Abhd14b Putative protein-lysine deacylase ABHD14B, Rattus norvegicus

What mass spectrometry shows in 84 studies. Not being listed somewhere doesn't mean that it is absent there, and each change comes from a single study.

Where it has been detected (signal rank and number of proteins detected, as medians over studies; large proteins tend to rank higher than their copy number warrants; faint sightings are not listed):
* primary hepatocytes: no. 62 of 2200 (1 study)
* liver: no. 140 of 3300 (13 studies, middle half 97 to 330)
* kidney: no. 180 of 4000 (6 studies, 86 to 240)
* submandibular gland: no. 290 of 4700 (1 study)
* kidney tubules: no. 370 of 5900 (1 study)
* PC12 cells: no. 390 of 3600 (3 studies, 240 to 980)
* ependymal cells: no. 240 of 1100 (1 study)
* urine: no. 330 of 1900 (1 study)
* cochlea: no. 350 of 2000 (1 study)
* prostate: no. 540 of 3900 (1 study)
* trigeminal ganglion: no. 640 of 4800 (1 study)
* INS-1 cells: no. 710 of 5000 (1 study)
* glomerulus: no. 900 of 6200 (1 study)
* cerebellum molecular layer: no. 830 of 5100 (1 study)
* INS-1E cells: no. 940 of 6300 (2 studies, 800 to 1100)
* bronchoalveolar lavage fluid: no. 290 of 470 (1 study)
* cerebellar white matter: no. 950 of 4900 (1 study)
* ovary: no. 680 of 2400 (1 study)
* NR8383 cells: no. 860 of 3700 (2 studies, 590 to 1100)
* cultured neuronal cells: no. 1100 of 6300 (1 study)
* NR8383 macrophages: no. 610 of 1300 (1 study)
* retina: no. 460 of 690 (1 study)
* right ventricle: no. 1300 of 5300 (1 study)
* heart: no. 1200 of 4100 (10 studies, middle half 1000 to 1400)
* brain: no. 1000 of 2800 (5 studies, 780 to 2200)
* lung: no. 1400 of 5100 (3 studies, 560 to 1400)
* INS-1 832/13 cells: no. 1200 of 3200 (1 study)
* liver microtissues: no. 600 of 880 (1 study)
* spinal cord: no. 1600 of 5500 (4 studies, 1100 to 1800)
* left ventricle: no. 1600 of 5400 (1 study)
* left atrium: no. 1700 of 5600 (1 study)
* medial prefrontal cortex: no. 1500 of 4500 (1 study)
* colon: no. 940 of 1800 (1 study)
* testis: no. 1200 of 3000 (4 studies, 900 to 2500)
* medial amygdala: no. 1500 of 4500 (1 study)
* right atrium: no. 1700 of 5700 (1 study)
* muscle: no. 870 of 1400 (1 study)
* C6 cells: no. 850 of 1300 (1 study)
* spleen: no. 1200 of 2600 (1 study)
* skeletal muscle: no. 1300 of 2600 (2 studies, 760 to 1900)
* heart left ventricle: no. 1600 of 3300 (4 studies, 720 to 2000)
* hippocampus: no. 2100 of 5600 (5 studies, 1200 to 3100)
* heart primordium: no. 2400 of 7200 (1 study)
* visual cortex: no. 1300 of 1900 (1 study)
* bone marrow mesenchymal stromal cells: no. 2600 of 7300 (1 study)
* heart ventricle: no. 1500 of 2100 (1 study)
* lateral septum: no. 2100 of 3800 (1 study)
* cerebral cortex: no. 2200 of 3900 (1 study)
* neocortex: no. 2100 of 3300 (1 study)
* RCS cells: no. 2100 of 3400 (1 study)
* neurointermediate lobe of pituitary: no. 3200 of 7400 (2 studies)
* frontal cortex: no. 2900 of 5800 (2 studies, 2100 to 3700)
* thymus: no. 2400 of 3800 (1 study)
* primitive heart tube: no. 3600 of 7100 (1 study)
* cardiomyocytes: no. 3400 of 5500 (1 study)
* cortical neurons: no. 3200 of 4700 (1 study)

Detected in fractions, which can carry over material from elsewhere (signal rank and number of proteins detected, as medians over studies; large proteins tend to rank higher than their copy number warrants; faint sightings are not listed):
* primary hepatocytes, culture medium: no. 42 of 720 (1 study)
* juxtamedullary renal cortex, depleted of abundant proteins: no. 89 of 1500 (1 study)
* outer renal cortex, depleted of abundant proteins: no. 100 of 1500 (1 study)
* INS-1E cells, cytoplasm: no. 280 of 6800 (1 study)
* cultured neuronal cells, culture medium: no. 300 of 2900 (1 study)
* liver, microsomes: no. 450 of 5400 (1 study)
* PC12 cells, culture medium: no. 350 of 1900 (1 study)

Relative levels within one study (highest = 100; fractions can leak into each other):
* liver 100, kidney 81, lung 10, heart 6, down to spleen 2
* kidney 100, lung 8, skeletal muscle 5, testis 4
* liver 100, kidney 69, brain 12, testis 9
* fractions of INS-1E cells: cytoplasm 100, whole 27, nucleus 1, membranes 1

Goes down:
* bile acid diet (1% w/w, 10 days) vs control diet, in colonic epithelial cells isolated from male Wistar Munich rats: 1.4x (n=5)
* pork protein diet vs casein diet, in liver of male Sprague-Dawley rats: 2.1x (n=10)
* Tbx18 transduction vs GFP transduction, in neonatal rat ventricular myocytes in culture: 1.3x (n=5)

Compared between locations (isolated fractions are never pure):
* brain vs liver, in Rattus norvegicus: 8.2x lower (n=3)
* cytoplasm vs total lysate, in Rattus norvegicus INS-1E cells: 2.9x higher (n=3)
* membrane fraction vs total lysate, in Rattus norvegicus INS-1E cells: 66x lower (n=3)
* nucleus vs total lysate, in Rattus norvegicus INS-1E cells: 41x lower (n=3)
* kidney vs lung, in Rattus norvegicus: 9.3x higher (n=8, technical repeats)
* tubules vs glomeruli, after ex vivo perifusion, in Rattus norvegicus: 4.3x higher (n=3)
* liver vs brain, in Rattus norvegicus: 19x higher (n=8, technical repeats)
* lung vs kidney, in Rattus norvegicus: 13x lower (n=4)
* skeletal muscle vs liver, both fresh frozen, in Rattus norvegicus: 16x lower (n=4)
* leg muscle vs kidney, in Rattus norvegicus: 17x lower (n=4)
* testis vs liver, both fresh frozen, in Rattus norvegicus: 27x lower (n=4)
* testis vs kidney, in Rattus norvegicus: 25x lower (n=4)
* testis vs liver, in Rattus norvegicus: 10x lower (n=3)